## orf19.8383, Nuclear cap-binding protein subunit 2, Candida albicans

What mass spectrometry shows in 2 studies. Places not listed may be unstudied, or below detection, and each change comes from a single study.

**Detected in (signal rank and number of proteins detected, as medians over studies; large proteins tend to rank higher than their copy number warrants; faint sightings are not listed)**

* cultured cells | rank 1800 of 3300 (1 study)
* bone marrow-derived macrophages (Mus musculus with Candida albicans) | rank 6200 of 9300 (1 study)

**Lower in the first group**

* Lee medium vs YNB minimal medium, in Candida albicans SC5314 cells: 2.4× (n=4)